**Snd1 – Staphylococcal nuclease domain-containing protein 1 in Mus musculus (entries 1 to 293 of 586)**

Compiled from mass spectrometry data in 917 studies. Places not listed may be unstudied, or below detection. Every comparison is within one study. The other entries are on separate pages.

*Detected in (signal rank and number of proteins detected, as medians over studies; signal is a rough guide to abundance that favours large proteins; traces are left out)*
- Hoxb8-FL cells: #31 of 2600 (1 study)
- submandibular gland: #39 of 3900 (1 study)
- cardiac endothelial cells: #33 of 2100 (1 study)
- NSC-34 cells: #63 of 6300 (1 study)
- primary neurons: #78 of 9200 (1 study)
- N9 microglia: #66 of 6300 (1 study)
- KP-1 cells: #52 of 3600 (1 study)
- activated CD4+ T cells: #59 of 4600 (2 studies, 57 to 61)
- lacrimal gland: #34 of 1500 (1 study)
- Th2 cells: #88 of 7200 (2 studies, 81 to 96)
- KPK cells: #66 of 3700 (1 study)
- B16 cells: #95 of 5600 (1 study)
- CT26 cells: #61 of 2100 (1 study)
- LLC cells: #99 of 5500 (1 study)
- hepatocellular carcinoma tumor: #45 of 1100 (1 study)
- pulmonary artery smooth muscle cells: #65 of 2200 (1 study)
- B16-F10 cells: #120 of 7400 (1 study)
- lymph node T cells: #120 of 7000 (1 study)
- blood progenitor cells: #130 of 8300 (1 study)
- fibroblasts: #120 of 6400 (2 studies, 60 to 170)
- skin fibroblasts: #110 of 5400 (1 study)
- pancreas: #65 of 1800 (6 studies, 9 to 110)
- kidney medullary cells: #100 of 4200 (1 study)
- cytotoxic T cells: #140 of 6600 (5 studies, 110 to 160)
- alveolar type 2 cells: #100 of 3700 (1 study)
- activated B cells: #150 of 7800 (2 studies, 130 to 170)
- AML cells: #130 of 5600 (1 study)
- pericytes: #130 of 5000 (1 study)
- osteoclasts: #110 of 3400 (1 study)
- spermatogonia: #140 of 5900 (2 studies, 91 to 200)
- spinal cord neural stem cells: #140 of 5400 (1 study)
- CLU177 cells: #120 of 4100 (1 study)
- embryo head: #170 of 7400 (1 study)
- MH22a cells: #160 of 6300 (1 study)
- hepatoma cells: #190 of 8600 (1 study)
- ML-1 cells: #170 of 7000 (1 study)
- sublingual gland: #130 of 3900 (1 study)
- spinal cord stem cell cultures: #140 of 4900 (1 study)
- cancer-associated fibroblasts: #160 of 5500 (1 study)
- TtT/GF cells: #94 of 2000 (1 study)
- spermatocytes: #180 of 7000 (1 study)
- lymph node fibroblastic reticular cells: #120 of 2800 (1 study)
- lineage-negative bone marrow cells: #140 of 4000 (1 study)
- iKras PDAC cells: #160 of 5100 (1 study)
- pancreatic islets: #180 of 5700 (6 studies, 37 to 350)
- NCU10K cells: #140 of 3600 (1 study)
- lung fibroblasts: #200 of 7100 (1 study)
- Ba/F3 cells: #170 of 4900 (3 studies, 120 to 210)
- T-cell blasts: #150 of 4100 (1 study)
- Paneth cells: #170 of 4600 (1 study)
- LM3 cells: #190 of 5800 (1 study)
- dorsal root ganglion macrophages: #110 of 1900 (1 study)
- neocortex: #180 of 5100 (1 study)
- tenocytes: #200 of 6200 (1 study)
- glomeruli: #250 of 9700 (1 study)
- Paneth cells (Mus musculus with Salmonella enterica): #170 of 4600 (1 study)
- J774A.1 macrophages: #25 of 98 (1 study)
- alveolar macrophages: #160 of 4000 (1 study)
- NIH-3T3 cells: #170 of 4300 (9 studies, middle half 130 to 220)
- lung tumor: #180 of 5000 (2 studies, 170 to 190)
- colon epithelium (Mus musculus with Citrobacter rodentium): #210 of 6300 (1 study)
- proximal colon: #210 of 5900 (1 study)
- MEF cells: #200 of 5100 (1 study)
- bone marrow monocytes: #180 of 4100 (1 study)
- gastric epithelial cells: #190 of 4400 (1 study)
- activated splenocytes: #210 of 5000 (1 study)
- IMG microglial cells: #260 of 7700 (2 studies, 190 to 330)
- cecal submucosal edema: #130 of 2100 (1 study)
- MIN6 cells: #220 of 5600 (2 studies, 110 to 330)
- mIMCD-3 cells: #210 of 5100 (2 studies, 180 to 240)
- LSK hematopoietic stem and progenitor cells: #120 of 1500 (1 study)
- posterior presomitic mesoderm: #260 of 7400 (1 study)
- muscle satellite cells: #160 of 2700 (1 study)
- retinal progenitor cells: #210 of 4700 (1 study)
- induced regulatory T cells: #190 of 3800 (1 study)
- MutuDC cells: #240 of 6400 (1 study)
- colon (Mus musculus with Citrobacter rodentium): #210 of 4700 (1 study)
- anterior presomitic mesoderm: #270 of 7500 (1 study)
- somites: #270 of 7500 (1 study)
- intestinal organoids: #210 of 4600 (3 studies, 150 to 440)
- bone marrow inflammatory monocytes: #260 of 6700 (1 study)
- distal colon: #250 of 6000 (1 study)
- immortalized macrophages: #190 of 3400 (2 studies, 150 to 220)
- bone marrow-derived dendritic cells (Mus musculus with Murine coronavirus): #160 of 2600 (1 study)
- C2C12 cells: #250 of 6100 (2 studies, 240 to 270)
- E0771 cells: #250 of 6000 (1 study)
- primary myoblasts: #230 of 5000 (2 studies, 130 to 340)
- preCFU-E bone marrow progenitors: #220 of 4400 (1 study)
- cortical astrocytes: #210 of 3900 (2 studies, 99 to 320)
- back skin: #200 of 3600 (1 study)
- Y1 cells: #200 of 3400 (1 study)
- naive CD8+ T cells: #240 of 4700 (2 studies, 140 to 330)
- cortical neurons (Mus musculus with West Nile virus): #240 of 4800 (1 study)
- preosteoclasts: #260 of 5600 (1 study)
- tail tendon: #170 of 2300 (1 study)
- type II pneumocytes: #150 of 1600 (1 study)
- BMA3.1A7 cells: #280 of 5500 (1 study)
- reprogrammed hepatocytes: #240 of 3800 (1 study)
- head: #290 of 5800 (1 study)
- leukemia stem cells: #300 of 6100 (2 studies, 280 to 320)
- CGR8 cells: #300 of 6000 (1 study)
- MPC3 cells: #200 of 2500 (1 study)
- preMegE bone marrow progenitors: #250 of 4200 (1 study)
- natural killer cells: #270 of 4600 (2 studies, 240 to 290)
- embryonic fibroblasts: #270 of 4800 (26 studies, middle half 190 to 380)
- diaphragm: #310 of 6100 (1 study)
- Neuro-2a cells: #290 of 5200 (4 studies, 100 to 420)
- liver: #260 of 4300 (99 studies, middle half 140 to 390)
- ovary: #340 of 6900 (2 studies, 230 to 440)
- hippocampal slice culture: #170 of 1800 (1 study)
- liver endothelial cells: #260 of 4100 (1 study)
- CD8+ T cells: #330 of 6500 (15 studies, middle half 170 to 530)
- colon epithelial cells: #280 of 4700 (5 studies, 240 to 430)
- calvarial osteoblasts: #300 of 4800 (1 study)
- podocytes: #310 of 5500 (2 studies, 160 to 470)
- bEnd.3 cells: #310 of 5300 (2 studies, 200 to 420)
- Th17 cells: #290 of 4600 (2 studies, 200 to 380)
- pancreatic epithelial cells: #320 of 5400 (1 study)
- BV-2 cells: #340 of 6000 (5 studies, 200 to 440)
- liver sinusoidal endothelial cells: #360 of 6500 (1 study)
- lung tumor-derived cells: #190 of 1800 (1 study)
- naive CD4+ T cells: #260 of 3500 (4 studies, 70 to 480)
- Pfa1 cells: #280 of 4100 (1 study)
- bone marrow pro/pre-B cells: #290 of 4200 (1 study)
- B cells: #350 of 6000 (3 studies, 300 to 500)
- hepatocytes: #280 of 3900 (5 studies, 200 to 1200)
- hematopoietic progenitor cells: #360 of 6600 (1 study)
- immortalized bone marrow-derived macrophages: #300 of 4400 (5 studies, 120 to 480)
- forepaw: #270 of 3500 (1 study)
- lens: #250 of 3100 (2 studies, 250 to 260)
- spleen B cells: #350 of 5900 (2 studies, 350 to 360)
- blood basophils: #280 of 3700 (1 study)
- cortical neurons: #320 of 4900 (9 studies, middle half 300 to 780)
- peritoneal exudate cells: #320 of 4700 (1 study)
- RAW264.7 cells: #290 of 3800 (6 studies, 130 to 600)
- cortical cultures (Mus musculus with Human alphaherpesvirus 1): #310 of 4100 (1 study)
- hematopoietic stem cells: #200 of 1500 (3 studies, 140 to 340)
- neural progenitor cells: #240 of 2400 (3 studies, 160 to 250)
- PMJ2-R cells: #96 of 370 (1 study)
- gastruloids: #360 of 5000 (1 study)
- AML12 cells: #330 of 4100 (3 studies, 150 to 570)
- embryonic stem cells: #360 of 4900 (26 studies, middle half 250 to 510)
- epididymal white adipose tissue: #360 of 4800 (5 studies, 180 to 1400)
- bone marrow neutrophils: #320 of 3700 (4 studies, 130 to 730)
- mammary tumor cells: #270 of 2800 (2 studies, 150 to 390)
- colon: #300 of 3300 (12 studies, middle half 240 to 470)
- neural stem cells: #310 of 3600 (4 studies, 70 to 560)
- T cells: #380 of 5100 (4 studies, 220 to 420)
- orthotopic ovarian tumor: #160 of 930 (1 study)
- adipose tissue: #430 of 6500 (1 study)
- thalamus: #500 of 8800 (1 study)
- J774A.1 cells: #300 of 3200 (2 studies, 250 to 350)
- muscle stem cells: #420 of 5900 (2 studies, 180 to 660)
- RAW264.7 cells (Mus musculus with Streptococcus suis): #290 of 2800 (1 study)
- spleen: #440 of 6300 (12 studies, middle half 210 to 630)
- monocytic MDSCs: #240 of 1900 (1 study)
- spinal cord macrophages: #510 of 8400 (1 study)
- mini-oocytes: #430 of 6000 (1 study)
- mast cells: #450 of 6600 (1 study)
- bone marrow-derived dendritic cells: #300 of 2900 (2 studies, 180 to 430)
- blood myeloid cells: #440 of 6000 (1 study)
- Hoxb8 progenitor cells: #400 of 4800 (1 study)
- stomach: #510 of 7700 (3 studies, 500 to 520)
- pluripotent stem cells: #490 of 7000 (1 study)
- cardiac outflow tract: #470 of 6200 (1 study)
- cortical thymic epithelial cells: #320 of 2900 (1 study)
- jejunum: #400 of 4500 (4 studies, 360 to 1000)
- cecum: #390 of 4200 (1 study)
- microglia: #450 of 5600 (10 studies, middle half 350 to 520)
- fetal liver HSPCs: #370 of 3800 (1 study)
- small intestine: #440 of 5200 (3 studies, 110 to 450)
- intestinal juice: #120 of 360 (1 study)
- abscess interface (Mus musculus with Staphylococcus aureus): #300 of 2200 (1 study)
- hippocampal neurons: #540 of 7300 (2 studies, 320 to 770)
- cultured microglia: #550 of 7000 (1 study)
- bone marrow-derived macrophages: #390 of 3600 (13 studies, middle half 190 to 440)
- MC3T3 cells: #140 of 480 (1 study)
- C2C12 myotubes: #400 of 3700 (4 studies, 250 to 1100)
- intestinal epithelial cells: #560 of 7300 (1 study)
- dorsal root ganglion: #590 of 7900 (3 studies, 330 to 790)
- CD4+ T cells: #520 of 6100 (9 studies, middle half 380 to 560)
- blastocyst: #430 of 4300 (4 studies, 330 to 740)
- mesangial cells: #390 of 3500 (1 study)
- neuroblastoma tumor: #610 of 8200 (2 studies, 500 to 710)
- macrophages: #500 of 5500 (2 studies, 480 to 520)
- Hoxb8-derived macrophages: #480 of 5100 (2 studies, 440 to 520)
- embryo: #500 of 5400 (2 studies, 310 to 690)
- ileum: #270 of 1600 (3 studies, 120 to 380)
- periodontal ligament: #150 of 500 (1 study)
- forebrain excitatory neurons: #470 of 4700 (1 study)
- Pfa1 embryonic fibroblasts: #300 of 1900 (1 study)
- peritoneal macrophages: #580 of 6800 (1 study)
- kidney abscess (Mus musculus with Staphylococcus aureus): #320 of 2100 (1 study)
- γδT17 cells: #550 of 6100 (1 study)
- pancreatic cancer cells: #600 of 7100 (1 study)
- small intestine epithelium: #470 of 4200 (2 studies, 320 to 620)
- cultured hippocampal neurons: #480 of 4400 (1 study)
- glomerular endothelial cells: #460 of 4000 (1 study)
- glomerulus: #480 of 4200 (5 studies, 330 to 740)
- thoracic aorta: #490 of 4400 (2 studies, 310 to 660)
- lung neutrophils: #470 of 4000 (2 studies, 460 to 480)
- colon secretory progenitor cells: #250 of 1100 (1 study)
- peritoneal mast cells: #510 of 4700 (1 study)
- mixed forebrain culture: #430 of 3300 (1 study)
- thymus: #660 of 7800 (3 studies, 350 to 720)
- suprachiasmatic nucleus: #290 of 1500 (1 study)
- colon crypt stem cells: #300 of 1600 (1 study)
- colon absorptive progenitor cells: #310 of 1600 (1 study)
- 3T3-L1 adipocytes: #420 of 3000 (1 study)
- kidney tubules: #600 of 6100 (2 studies, 520 to 680)
- late 1-cell embryo: #560 of 5200 (2 studies, 560 to 570)
- small cell lung cancer cells: #600 of 5700 (1 study)
- circle of Willis: #500 of 4000 (1 study)
- embryonic cerebral cortex: #620 of 6200 (2 studies, 370 to 870)
- forearm bone: #630 of 6400 (1 study)
- bone marrow: #530 of 4400 (4 studies, 310 to 820)
- kidney glomerulus: #750 of 8800 (1 study)
- J774A.1 cells (Mus musculus with Mycobacterium smegmatis): #170 of 430 (1 study)
- dendritic cells: #190 of 560 (1 study)
- colon enterocytes: #320 of 1500 (1 study)
- prefrontal cortex: #610 of 5600 (4 studies, 460 to 940)
- heart left ventricle: #530 of 4200 (5 studies, 310 to 1000)
- calvaria: #560 of 4600 (1 study)
- cortical cultures: #430 of 2700 (2 studies, 300 to 560)
- lung adenocarcinoma cells: #630 of 5500 (1 study)
- large intestine: #730 of 7300 (1 study)
- primary hepatocytes: #600 of 4900 (2 studies, 270 to 940)
- cortical projection neurons: #330 of 1400 (1 study)
- ileum (Mus musculus with Schistosoma mansoni): #280 of 1100 (1 study)
- spleen T cells: #500 of 3300 (1 study)
- pancreatic cancer organoids: #620 of 5100 (1 study)
- pelvis: #690 of 6100 (1 study)
- granulosa cells: #500 of 3200 (1 study)
- cortical GFP-negative cells: #550 of 3900 (2 studies, 490 to 610)
- lung: #630 of 5000 (21 studies, middle half 360 to 760)
- testis: #640 of 5200 (9 studies, middle half 520 to 950)
- forebrain: #610 of 4700 (2 studies, 180 to 1000)
- late 2-cell embryo: #650 of 5200 (2 studies, 590 to 710)
- inhibitory forebrain neurons: #550 of 3800 (1 study)
- visceral adipose tissue: #720 of 6300 (2 studies, 710 to 730)
- kidney: #620 of 4600 (29 studies, middle half 480 to 840)
- femur: #560 of 3700 (2 studies, 500 to 620)
- C2C12 myoblasts: #380 of 1700 (1 study)
- dentate gyrus: #580 of 3800 (2 studies, 500 to 650)
- paw skin: #780 of 6900 (2 studies, 720 to 840)
- MII oocytes: #680 of 5200 (3 studies, 520 to 1200)
- skin: #490 of 2600 (4 studies, 310 to 720)
- sperm: #620 of 4200 (3 studies, 260 to 1200)
- EpH4 cells: #410 of 1800 (1 study)
- left atrium: #700 of 5300 (2 studies, 410 to 990)
- nucleus pulposus: #630 of 4300 (1 study)
- pre-B cells: #530 of 3000 (2 studies, 220 to 850)
- activated T cells: #470 of 2300 (1 study)
- splenic CD4+ T cells: #400 of 1700 (1 study)
- reticulocytes: #440 of 2000 (1 study)
- right atrium: #740 of 5500 (2 studies, 440 to 1000)
- muscle: #590 of 3500 (2 studies, 460 to 730)
- cardiomyocytes: #630 of 3900 (2 studies, 600 to 660)
- prostate: #560 of 3100 (2 studies, 480 to 640)
- cortico-hippocampal neurons: #640 of 3800 (1 study)
- gonadal white adipocytes: #900 of 7600 (1 study)
- lens fiber cells: #500 of 2300 (1 study)
- neural retina: #820 of 6200 (2 studies, 770 to 880)
- subcutaneous adipose tissue: #830 of 6200 (2 studies, 810 to 850)
- colonic mucus: #420 of 1500 (1 study)
- intestinal crypt (Paneth cell-enriched): #340 of 1000 (1 study)
- splenic red pulp macrophages: #860 of 6400 (1 study)
- gonadal adipose tissue: #870 of 6400 (1 study)
- trachea: #390 of 1300 (1 study)
- cerebral cortex: #740 of 4500 (15 studies, middle half 520 to 1100)
- aorta: #660 of 3600 (5 studies, 560 to 920)
- GT1-7 cells: #680 of 3700 (1 study)
- brain endothelial cells: #730 of 4300 (5 studies, 440 to 1000)
- bone marrow-derived macrophages (Mus musculus with Mycobacterium avium): #530 of 2100 (1 study)
- intestinal crypts: #700 of 3800 (2 studies, 230 to 1200)
- aortic arch: #510 of 1900 (2 studies, 270 to 740)
- sciatic nerve: #850 of 5500 (6 studies, 180 to 1400)
- RIL-175 cells: #500 of 1900 (1 study)
- midbrain: #840 of 5100 (1 study)
- marginal zone B cells: #830 of 4900 (1 study)
- splenic marginal zone B cells: #840 of 4900 (1 study)
- superior mesenteric artery: #590 of 2400 (1 study)
- Hoxb8-derived neutrophils: #750 of 3900 (1 study)
- cochlea: #430 of 1300 (1 study)
- Hepa 1-6 cells: #960 of 6100 (2 studies, 620 to 1300)
- aortic root: #610 of 2400 (1 study)
- frontal cortex: #910 of 5400 (2 studies, 650 to 1200)
- intestine: #980 of 6000 (4 studies, 120 to 1500)
- tendon: #700 of 3000 (2 studies, 640 to 760)
- embryonic heart ventricle: #290 of 500 (1 study)
- germinal vesicle oocytes: #790 of 3800 (2 studies, 500 to 1100)
- kidney (Mus musculus with Mouse kidney parvovirus): #610 of 2100 (1 study)
- brain: #900 of 4400 (45 studies, middle half 590 to 1300)